At1g07790 (Histone H2B.1) in Arabidopsis thaliana

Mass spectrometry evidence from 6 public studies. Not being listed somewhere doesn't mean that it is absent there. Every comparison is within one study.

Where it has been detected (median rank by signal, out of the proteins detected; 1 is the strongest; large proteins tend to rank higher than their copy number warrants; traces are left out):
rosette [#290 of 2300 (2 studies, 160 to 430)]
whole plant [#1300 of 7500 (2 studies, 100 to 2500)]

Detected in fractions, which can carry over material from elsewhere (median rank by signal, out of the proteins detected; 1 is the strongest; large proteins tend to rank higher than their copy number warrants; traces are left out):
inflorescence, nuclei-enriched extract [#420 of 3200 (1 study)]

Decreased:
150 mM NaCl for 2 days vs untreated, in Col-0, in seedlings of Arabidopsis thaliana Col-0: 2.9× (n=3)